## rplT (Large ribosomal subunit protein bL20), Staphylococcus aureus

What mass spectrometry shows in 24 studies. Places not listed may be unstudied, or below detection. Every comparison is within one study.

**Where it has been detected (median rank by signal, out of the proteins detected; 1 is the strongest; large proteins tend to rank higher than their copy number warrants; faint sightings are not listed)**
- cultured cells [no. 200 of 1300 (20 studies, middle half 52 to 270)]

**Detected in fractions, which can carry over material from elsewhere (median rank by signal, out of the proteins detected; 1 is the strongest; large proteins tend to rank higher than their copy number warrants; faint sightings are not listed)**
- cultured cells, culture medium [no. 150 of 1400 (1 study)]
- cultured cells, cell surface [no. 130 of 540 (2 studies, 98 to 160)]
- cultured cells, cytoplasm [no. 170 of 730 (1 study)]

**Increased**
- pooled human serum (2 h) vs RPMI 1640 medium (2 h) [Staphylococcus aureus strain BPH2760 cultured cells]: 1.8-fold (n=6)
- monensin-resistant mutant 2 vs susceptible parent strain [Staphylococcus aureus USA300 JE2 strains grown in Mueller-Hinton broth]: 1.7-fold (n=2)
- monensin-resistant mutant 4 vs susceptible parent strain [Staphylococcus aureus USA300 JE2 strains grown in Mueller-Hinton broth]: 2.1-fold (n=2)
- 16 h vs 3 h of growth [secreted proteins from Staphylococcus aureus USA300 LAC cultures grown in TSB]: 2.2-fold (n=4)

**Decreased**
- A549 cell infection environment vs TSB medium [ciprofloxacin-resistant Staphylococcus aureus (strain NCTC 8325 background)]: 1.6-fold (n=3)
- cefazolin (16 µg/mL) vs untreated [Staphylococcus aureus USA300 JE2 cultures in BHI broth]: 1.8-fold (n=3)
- growth on bovine serum vs growth on BHI [Staphylococcus aureus JE2 (MRSA) cultures grown on agar]: 3.5-fold (n=5)
- growth in milk vs growth on BHI [Staphylococcus aureus JE2 (MRSA) cultures grown on agar]: 5.2-fold (n=5)